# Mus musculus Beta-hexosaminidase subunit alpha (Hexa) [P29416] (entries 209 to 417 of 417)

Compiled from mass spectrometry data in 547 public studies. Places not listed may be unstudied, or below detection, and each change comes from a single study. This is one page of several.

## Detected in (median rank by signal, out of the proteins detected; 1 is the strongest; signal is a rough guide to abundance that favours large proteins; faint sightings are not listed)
  prefrontal cortex — rank 3100 of 5600 (4 studies, 2600 to 3300)
  hepatocytes — rank 3500 of 7100 (2 studies, 2000 to 4900)
  MH22a cells — rank 3300 of 6300 (1 study)
  Paneth cells (Mus musculus with Salmonella enterica) — rank 2800 of 4600 (1 study)
  mini-oocytes — rank 3200 of 6000 (1 study)
  cerebellum — rank 3400 of 6600 (5 studies, 1700 to 4300)
  paw skin — rank 3500 of 6900 (2 studies, 3300 to 3700)
  Paneth cells — rank 2800 of 4600 (1 study)
  hippocampal CA pyramidal cell layer — rank 2600 of 3800 (1 study)
  gastrocnemius muscle — rank 2800 of 4300 (2 studies, 2300 to 3200)
  iKras PDAC cells — rank 3100 of 5100 (1 study)
  cultured hippocampal neurons — rank 2900 of 4400 (1 study)
  Hepa 1-6 cells — rank 3800 of 7800 (1 study)
  muscle stem cells — rank 3300 of 5900 (2 studies, 3300 to 3400)
  heart left ventricle — rank 3100 of 5100 (1 study)
  kidney tubules — rank 3400 of 6100 (2 studies, 3300 to 3500)
  testis — rank 3400 of 5900 (7 studies, 1600 to 4000)
  left ventricle — rank 3200 of 5000 (2 studies, 2700 to 3600)
  Th2 cells — rank 3900 of 7200 (2 studies, 3500 to 4300)
  diaphragm — rank 3600 of 6100 (1 study)
  soleus muscle — rank 3500 of 5100 (2 studies, 3400 to 3600)
  Th17 cells — rank 3900 of 6000 (1 study)
  anterior presomitic mesoderm — rank 4500 of 7800 (1 study)
  E0771 cells — rank 4000 of 6000 (1 study)
  retina — rank 4200 of 6700 (4 studies, 3600 to 4900)
  kidney glomerulus — rank 4800 of 8800 (1 study)
  pancreas — rank 4500 of 7400 (2 studies)
  posterior presomitic mesoderm — rank 4700 of 7800 (1 study)
  lymph node T cells — rank 4500 of 7000 (1 study)
  ML-1 cells — rank 4700 of 7000 (1 study)
  somites — rank 5200 of 7800 (1 study)
  embryo head — rank 5000 of 7400 (1 study)

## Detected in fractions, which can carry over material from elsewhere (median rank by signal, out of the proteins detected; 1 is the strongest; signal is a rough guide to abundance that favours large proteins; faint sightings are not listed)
  9091 pancreatic cancer cells, culture medium — rank 96 of 2700 (1 study)
  RAW264.7 cells, culture medium — rank 63 of 680 (1 study)
  cancer-associated fibroblasts, culture medium — rank 160 of 3400 (1 study)
  MIN6 cells, extracellular vesicles — rank 120 of 1100 (1 study)
  bone marrow neutrophils, neutrophil extracellular traps — rank 290 of 4600 (1 study)
  bone marrow-derived macrophages, culture medium — rank 150 of 1200 (1 study)
  8661 pancreatic cancer cells, culture medium — rank 230 of 2600 (1 study)
  fibroblasts, culture medium — rank 200 of 1900 (2 studies, 130 to 280)
  brain endothelial cells, culture medium — rank 230 of 2000 (1 study)
  bone marrow-derived macrophages, phagosomes — rank 270 of 2100 (1 study)
  bone marrow-derived macrophages, extracellular vesicles — rank 190 of 830 (1 study)
  J774 macrophages, light membranes — rank 390 of 3100 (1 study)
  bone marrow neutrophils, neutrophil extracellular traps (Mus musculus with SFTS virus) — rank 500 of 4200 (1 study)
  brain endothelial cells, extracellular vesicles — rank 560 of 4900 (1 study)
  astrocytes, culture medium — rank 490 of 3400 (1 study)
  reprogrammed hepatocytes, culture medium — rank 370 of 1700 (1 study)
  C2C12 myotubes, culture medium — rank 330 of 1200 (1 study)
  cortical neurons, membranes — rank 440 of 1900 (1 study)
  splenic dendritic cells, intracellular compartment — rank 420 of 1500 (1 study)
  gonadal white adipocytes, culture medium — rank 960 of 6900 (1 study)
  bone marrow, membranes — rank 1200 of 8500 (1 study)
  bone marrow, cytoplasm — rank 1100 of 7300 (1 study)
  cerebral cortex, synaptosomes — rank 1300 of 8100 (1 study)
  MH-S cells, extracellular vesicles — rank 980 of 4300 (1 study)
  pancreatic cancer cells, culture medium — rank 830 of 2800 (1 study)
  hippocampus, synaptosomes — rank 1400 of 8100 (1 study)
  mesothelial cells, membranes — rank 1300 of 6000 (1 study)
  pluripotent stem cells, chromatin — rank 1300 of 5600 (1 study)
  hepatic stellate cells, membranes — rank 1100 of 3900 (1 study)
  C2C12 cells, cytoplasm — rank 1500 of 6900 (1 study)
  small intestinal epithelial cells, membranes — rank 1600 of 6400 (1 study)
  brain microvessels, microvascular fragments — rank 2300 of 9100 (1 study)
  cerebral cortex, cytosol — rank 2300 of 8200 (1 study)

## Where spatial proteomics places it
  lysosome — kidney, liver, E14TG2a cells

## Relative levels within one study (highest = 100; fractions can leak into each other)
  lung 100, spleen 80
  blastocyst 100, morula 11
  cultured microglia 100, BV-2 cells 10, microglia 9
  bone marrow 100, spleen 74, large intestine 37, gonadal adipose tissue 30, down to stomach 13
  dorsal root ganglion 100, sciatic nerve 88, dorsal spinal cord 87, paw skin 47
  fractions of neural stem cells: cytosol 100, whole 61, nucleus 19
  fractions of 4T1 cells: motile vesicles 100, blebbisomes 26, 2800 g pellet 15, small extracellular vesicles 8, down to large extracellular vesicles 7

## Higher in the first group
  3T3-L1 adipocytes differentiated in culture | Lactobacillus reuteri lysate vs untreated, day 8 of differentiation | 1.7x (n=4)
  splenic follicular B cells from mice, sorted and activated in culture with anti-IgM and IL-4 for 24 h | Myc knockout vs control | 1.6x (n=3)
  aorta arch of adult male Ldlr-/- mice | high-fat diet vs normal chow diet | 5.2x (n=5)
  aorta of Ldlr-deficient mice | high-fat diet vs regular chow diet, 3 months | 3.4x (n=4)
  aorta of Ldlr-deficient mice | high-fat diet vs regular chow diet, 6 months | 21x (n=4)
  whole aorta of Srf-floxed mice treated with tamoxifen | smooth muscle Srf knockout vs Cre-negative control | 2x (n=6)
  mouse Ba/F3 cells expressing FLT3-ITD with the insertion in the juxtamembrane domain | quizartinib (24 h) vs untreated | 1.8x (n=4)
  mouse Ba/F3 cells expressing FLT3-ITD with the insertion in the tyrosine kinase domain | quizartinib (24 h) vs untreated | 1.7x (n=4)
  blastocysts from C57BL/6J female x PWK/PhJ male mice, cultured in vitro from 8-cell embryos vs full-grown oocytes of C57BL/6J female mice | blastocyst vs full-grown oocyte | quantified only in Blastocyst (n=2)
  C2C12 mouse myoblast cells | Zbed6 knockout vs wild type | 1.7x
  conditioned serum-free medium of differentiated C2C12 myotubes | insulin (10 nM, 6 h) vs untreated | 1.6x (n=5)
  C2C12 mouse myotubes | sorafenib vs DMSO | 1.6x (n=3)
  corpus callosum of mice | lysolecithin lesion at 7 dpi vs no injection | 3.8x (n=4)
  corpus callosum of mice | lysolecithin lesion at 14 dpi vs no injection | 3.8x (n=5)
  mouse embryonic fibroblasts and early iPSC colonies during reprogramming with Yamanaka factors | CYLD-deficient vs wild-type, day 3 of reprogramming | 1.6x (n=3)
  conditioned Opti-MEM medium (secretome) of doxycycline-induced Cas9 mouse embryonic fibroblasts | Dmxl1 and Dmxl2 double knockout vs control sgRNA | 3.2x (n=5)
  46C mouse embryonic stem cells | 2i + LIF medium vs serum + LIF medium | 2.2x (n=2)
  epididymal visceral white adipose tissue of mice | 8 weeks high-fat diet vs 8 weeks regular chow | 2.3x (n=5)
  epididymal visceral white adipose tissue of mice | 4 weeks high-fat diet then 4 weeks chow vs 8 weeks regular chow | 4.1x (n=5)
  mouse EPP2 pancreatic cancer cells with doxycycline-induced Cas9 | Elp3 knockout vs control, both DMSO | 2.5x (n=5)
  mouse EPP2 pancreatic cancer cells with doxycycline-induced Cas9 | 50 nM rapamycin (40 h) vs DMSO in control cells | 1.8x (n=5)
  mouse EPP2 pancreatic cancer cells with doxycycline-induced Cas9 | Ctu1 knockout vs control, both with 50 nM rapamycin | 2x (n=5)
  mouse EPP2 pancreatic cancer cells with doxycycline-induced Cas9 | Elp3 knockout vs control, both with 50 nM rapamycin | 1.6x (n=5); this study has 2 more such comparisons
  mouse embryonic stem cell-derived gastruloids | 72 h vs 0 h | 1.7x (n=3)
  hippocampus of female mice | Tg-SwDI vs wild type, both placebo treated | 1.5x (n=4)
  neutrophils differentiated from mouse Hoxb8 cells for 4 days vs mouse Hoxb8 cell-derived progenitors, before differentiation | day 4 neutrophils vs day 0 progenitors, control cells | 3.6x (n=3)
  mini-gut organoids grown from mouse Lgr5+ intestinal stem cells in Matrigel | differentiated enterocyte-like state (Wnt inhibition with IWP-2) vs crypt-like state (Wnt stimulation with CHIR99021) | 2.1x (n=3)
  mini-gut organoids grown in Matrigel from mouse Lgr5+ intestinal stem cells | differentiated (Wnt inhibition, IWP-2) vs crypt-like (Wnt stimulation, CHIR99021) | 2.2x (n=3)
  kidney lysosomal fractions of mice | AEP knockout vs wild type | 5.7x (n=3)
  kidney of mice with hepatocyte-specific Uox deletion and control mice | liver-specific Uox knockout vs control | 1.9x (n=6)
  whole lenses of postnatal day 1 C57BL/6J mice | K6W-Ub transgenic vs wild type, at postnatal day 1 | 1.4x (n=3)
  mitochondria isolated from liver of adult C3H/HeJ mice | DEN-induced tumor vs nontumor tissue of DEN-treated mice | 1.7x (n=9)
  liver of male C57BL/6 mice | NPLC0393 vs no NPLC0393, both with CCl4 | 1.4x (n=3)
  lung tissue of mice | bleomycin-induced fibrosis at day 28 vs healthy day 0 | 1.7x (n=4)
  lung tissue of mice | bleomycin vs saline, in Vcan heterozygous mice | 3.1x (n=3)
  cultured primary mouse mast cells | IgE, IL-4 and IL-33 vs untreated | 1.6x (n=4)
  mouse embryonic fibroblast (MEF) cells | osmotic stress (sucrose 450 mosm/L, 24 h) vs control medium, both mock transfected | 1.7x (n=5)
  mouse embryonic fibroblast (MEF) cells | osmotic stress (sucrose 450 mosm/L, 24 h) vs control medium, both Bpgm knockdown | 1.6x (n=5)
  mouse MH22a hepatoma cells | tirapazamine-resistant subline (kept in 5 µM tirapazamine) vs parental line | 1.3x (n=3)
  CD11b-positive microglia isolated from cerebrum of mice | APP NL-G-F knock-in vs wild type, 6 months old | 1.7x (n=3)
  CD11b-positive microglia isolated from cerebrum of mice | APP NL-G-F knock-in vs wild type, 12 months old | 3x (n=3)
  acutely isolated (CD11b MACS) microglia from mice | Cln3Δex7/8 homozygous vs control, at 3 months of age | 1.5x (n=5)
  acutely isolated (CD11b MACS) microglia from mice | Cln3Δex7/8 homozygous vs control, at 12 months of age | 1.9x (n=4)
  mouse NIH-3T3 fibroblasts | valinomycin with oleic acid vs valinomycin alone | quantified only in Valinomycin + oleic acid (n=3)
  mouse NIH/3T3 fibroblasts | cycloheximide vs control | 1.5x (n=4)
  pancreas of mice | cerulein-induced acute pancreatitis vs sham | 1.9x (n=6)
  pancreatic islets of female mice | beta-cell Vps41 knockout vs floxed control | 2.3x (n=3)
  primary myoblasts isolated from mouse gastrocnemius muscle and expanded in culture | ERK inhibitor (24 h) vs DMSO | 1.7x (n=3)
  phagosomes isolated from RAW264.7 mouse macrophages | IFN-γ activation vs resting | 2.2x (n=3)
  right ventricle of mice | Pkp2 conditional knockout vs control | 1.3x (n=5)
  sciatic nerve of 4-week-old male mice | spared nerve injury vs sham surgery, 14 days after | 1.6x (n=6)
  back skin of mice | old vs young | 3.1x (n=4)
  back skin of adult mice | imiquimod with vehicle gel vs vehicle gel only | 1.5x (n=6)
  spleen of C57BL/6J mice | 4 weeks vs 1 week of age | 2x (n=10)
  superior mesenteric artery of 14-week-old mice | smooth muscle-specific LRP1 knockout vs wild type | 4.4x (n=4)
  murine T cells | hypoxia vs normoxia, wild type | 1.6x (n=4)
  testis of 11-month-old male mice | human aromatase overexpression (AROM+) vs wild type | 5.7x (n=3)

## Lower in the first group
  secreted proteins in concentrated culture supernatant of mouse 9091 pancreatic cancer cells | trametinib plus nintedanib (3 days) vs untreated | 3.1x (n=3)
  secreted proteins in concentrated culture supernatant of mouse 9091 pancreatic cancer cells | trametinib plus nintedanib (7 days) vs untreated | 2.7x (n=3)
  primary B cells from mouse lymph nodes, activated in culture | LPS + IL-4 stimulation vs naive | 2.1x (n=3)
  primary B cells from mouse lymph nodes | activated vs naive | 3.4x (n=3)
  CD19+ B cells sorted from lymph nodes of adult C57BL/6 mice | LPS and IL-4 (24 h) vs naive | 1.8x (n=3)
  B cells purified from lymph nodes of adult C57BL/6 mice | anti-IgM + anti-CD40 (40 h) vs naive | 1.7x (n=3)
  bone marrow-derived macrophages differentiated in vitro with M-CSF from C57BL/6J mice | LPS (10 ng/ml, 24 h) vs untreated | 1.5x (n=4)
  primary CD4+ T cells from mice transduced with a Foxk1 vector vs primary CD4+ T cells from mice transduced with an empty vector | FOXK1 overexpression vs empty vector, both activated with CD3/CD28 for 24 h | 1.7x (n=4)
  primary CD4+ T cells from mice transduced with a Foxk1 vector vs primary CD4+ T cells from mice transduced with an empty vector | FOXK1 overexpression vs empty vector, both activated with CD3/CD28 for 48 h | 1.6x (n=4)
  primary CD4+ T cells from mice transduced with an empty vector | CD3/CD28 activation for 48 h vs non-stimulated, empty vector | 1.6x (n=4)
  CD8+ T cells from wild-type mice | CD3/CD28 stimulation for 48 h vs not stimulated, Foxk1 knockout | 5.3x (n=4)
  EpCAM+ colonic epithelial cells sorted from distal colon of C57BL/6 mice | wild-type C. rodentium-attached cells (6 dpi) vs uninfected | 1.5x (n=3)
  cytotoxic CD8+ T cells (CTL) generated in culture from P14 TCR-transgenic mouse lymphocytes | TCR restimulation (4 h) vs unstimulated | 14x (n=3)
  mouse embryonic fibroblasts and early iPSC colonies during reprogramming with Yamanaka factors | day 3 vs day 0 of reprogramming, wild-type | 2x (n=3)
  mouse embryonic stem cells (E14TG2a) differentiated towards epiblast-like cells | 24 h of epiblast-like cell induction vs untreated | 3.2x (n=4)
  mouse embryonic stem cells (E14TG2a) differentiated towards epiblast-like cells | 48 h of epiblast-like cell induction vs untreated | 4.2x (n=4)
  mouse embryonic stem cells (E14TG2a) differentiated towards epiblast-like cells | 72 h of epiblast-like cell induction vs untreated | 2.7x (n=4)
  mouse E14Tg2a embryonic stem cells | serum/LIF steady state vs 2iL ground state | 2.7x (n=3)
  mouse E14Tg2a embryonic stem cells | epiblast-like stem cells (72 h) vs 2iL ground state | 2.6x (n=3)
  mouse E14Tg2a embryonic stem cells | 2iL to serum/LIF for 1 day vs 2iL | 1.9x (n=3)
  mouse E14Tg2a embryonic stem cells | 2iL to serum/LIF for 3 days vs 2iL | 3.8x (n=3)
  mouse E14Tg2a embryonic stem cells | 2iL to serum/LIF for 7 days vs 2iL | 3.2x (n=3)
  epiblast-like cells differentiated for 48 h from mouse J1 embryonic stem cells vs naive mouse J1 embryonic stem cells cultured in 2i/LIF | epiblast-like cells (48 h differentiation) vs naive embryonic stem cells, both wild type | 2.4x (n=3)
  mouse embryonic stem cell-derived gastruloids | 48 h vs 0 h | 2.4x (n=3)
  mouse embryonic stem cell-derived gastruloids | 96 h vs 0 h | 1.8x (n=3)
  mouse embryonic stem cell-derived gastruloids | 120 h vs 0 h | 1.5x (n=3)
  Hoxb8-immortalized myeloid progenitors from C57BL/6 mice differentiated into macrophages in culture | CCDC134 knockout vs control sgRen | 1.6x (n=4)
  immortalized adult-derived mouse microglial (IMG) cells | LPS (24 h) vs untreated, in wild type cells | 1.5x (n=3)
  immortalized mouse macrophages (wild type) | LPS (6 h) vs untreated | 1.8x (n=3)
  immortalized mouse macrophages (wild type) | LPS (24 h) vs untreated | 2.3x (n=3)
  immortalized mouse macrophages with CRISPR MARCKS knockout | LPS (6 h) vs untreated, in MARCKS knockout cells | 1.5x (n=3)
  immortalized mouse macrophages with CRISPR MARCKS knockout | LPS (24 h) vs untreated, in MARCKS knockout cells | 1.8x (n=3)
  intestinal epithelial cells isolated from the colon of mice | wild-type Citrobacter rodentium infection vs uninfected | 1.6x (n=2)
  extracellular vesicles from J774 mouse macrophage cultures | Coxiella burnetii infection vs uninfected | 1.7x
  kidney of C57BL/6J mice | 4 weeks vs 1 week of age | 2x (n=10)
  liver of mice fed a choline-deficient, L-amino acid-defined, high-fat diet | Cideb ASO vs control ASO, both on CDAHFD | 1.5x (n=6)
  liver of C57BL/6J mice | 4 weeks vs 1 week of age | 1.6x (n=10)
  liver of Ldlr-deficient mice | high-fat diet vs regular chow diet, 6 months | 2.3x (n=6)
  quiescent primary lung fibroblasts from mice, grown to confluence in culture | 450 mOsm/l medium vs 350 mOsm/l control, both at 37 °C | 1.3x (n=2)
  mouse MBEC4 brain microvascular endothelial cells | low arginine vs normal arginine medium, both with DMSO | 1.8x (n=3)
  mouse MBEC4 brain microvascular endothelial cells | low arginine vs normal arginine medium, both with GCN2iB | 1.8x (n=3)
  small extracellular vesicles secreted by mouse MIN6 beta cells | EVs from cytokine-treated cells vs EVs from untreated cells | 24x (n=3)
  purified monocytic myeloid-derived suppressor cells differentiated ex vivo from bone marrow of C57BL/6 mice vs ex vivo differentiated bone marrow-derived myeloid cells of C57BL/6 mice cultured in B16F0-MCSF conditioned medium | monocytic MDSC vs TAM | 2.5x (n=3)
  MutuDC dendritic cell line from mouse | CpG vs mock | 1.6x (n=3)
  naive CD4+ T cells purified from spleens of mice | 24 h activation with anti-CD3/CD28 vs resting, young mice | 3.7x (n=3)
  NIH3T3 mouse fibroblast stable clones expressing human Erk1 | Erk1 R84H vs wild-type Erk1, day 1 | 1.7x (n=3)
  conditioned medium of cultured pancreatic cancer cells derived from KPCP mouse tumors | BB94 vs DMSO | 1.7x (n=3)
  serum-free culture medium (secretome) of mouse RAW264.7 macrophages | repeated LPS stimulation (LPS-tolerant) vs single LPS stimulation | 2.4x (n=4)
  subcutaneous white adipose tissue of male C57BL/6J mice | cold (5 °C) vs thermoneutral (30 °C), 3 weeks | 1.5x (n=5)
  in vitro polarised CD4+ T cells from spleen and lymph nodes of mice | pathogenic Th2 (TSLP + anti-GITR) vs classical Th2 polarisation, in HDAC1 knockout cells | 1.4x (n=4)

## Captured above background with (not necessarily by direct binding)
  APEX2 proximity-labelling streptavidin pull-downs from mouse C2C12 myoblasts | Twinkle-K320E-APEX2 vs empty vector | quantified only in K320E-APEX2 (n=3)
  anti-HA pull-downs from immortalized mouse embryonic fibroblasts | LysoTag lysosome IP vs mock IP, wild-type VPS35 | 29x (n=6)
  anti-HA pull-downs from immortalized mouse embryonic fibroblasts | LysoTag lysosome IP vs mock IP, VPS35 D620N | 59x (n=6)
  anti-HA pull-downs from homozygous VPS35 D620N knock-in mouse embryonic fibroblasts | LysoTag lysosome IP vs mock IP | 19x (n=6)
  phagosome lumen proximity-labeling pull-downs from immortalized mouse bone marrow-derived macrophages | HRP-coated E. coli phagosome labeling vs unlabeled E. coli control | 10x (n=3)
  lysosome immunoprecipitates from liver of adult mice | LysoTag (L+) lysosome IP vs control (L-) IP | 68x (n=3)
  anti-HA lysosome immunoprecipitates from mouse Neuro-2a neuroblastoma cells | TMEM192-3xHA anti-HA LysoIP vs untagged background, cells without human APOE | 67x (n=3)
  anti-HA lysosome immunoprecipitates from mouse Neuro-2a neuroblastoma cells | TMEM192-3xHA anti-HA LysoIP vs untagged background, cells expressing human APOE3 | 26x (n=3)
  anti-HA lysosome immunoprecipitates from mouse Neuro-2a neuroblastoma cells | TMEM192-3xHA anti-HA LysoIP vs untagged background, cells expressing human APOE4 | 31x (n=3)

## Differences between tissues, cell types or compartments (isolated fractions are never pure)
  extracellular vesicles from mouse 4T1 breast cancer cells | MoVes vs small EVs | 15x higher (n=3)
  extracellular vesicles from mouse 4T1 breast cancer cells | MoVes vs large EVs | 13x higher (n=3)
  Mus musculus | brain capillary fraction vs whole brain lysate | 2x higher (n=4)
  Mus musculus | isolated brain endothelial cells vs full brain tissue | 2.3x higher (n=4)
  Mus musculus | cerebellum vs frontal cortex | 1.8x lower (n=8)
  Mus musculus | distal vs proximal colon epithelium | 3.3x higher (n=4)
  FACS-sorted cells from mouse embryonic stem cell-derived gastruloids | BFP-positive vs reporter-negative cells | 1.9x higher (n=3)
  FACS-sorted cells from mouse embryonic stem cell-derived gastruloids | RFP-positive vs reporter-negative cells | 2.1x higher (n=3)
  Mus musculus | lung vs kidney | quantified only in lung (n=3)
  Mus musculus nuclear extract | lung vs liver, ZT7 | 1.6x higher (n=3)
  Mus musculus | mesangial cells vs endothelial cells | 4.1x higher (n=5)
  mouse neural stem cells | nucleus vs whole cell input | 3.1x lower (n=4)
  mouse neural stem cells | nucleus vs cytosol | 5.3x lower (n=4)
  Mus musculus | pDC vs cDC1 | 1.8x lower (n=4)
  Mus musculus | pDC vs cDC2 | 1.8x lower (n=4)
  Mus musculus | preCFU-E vs preMegE, both wild type | 2.4x lower (n=3)
  Mus musculus | epithelial cell-enriched fraction vs whole jejunum tissue | 1.8x higher (n=9)
  soleus muscle of mice, dissected into parts | tendon vs central muscle | 6.5x higher (n=4)
  soleus muscle of mice, dissected into parts | tendon vs muscle-tendon junction | 2.2x higher (n=4)
  Mus musculus | thymus vs spleen | quantified only in spleen (n=3)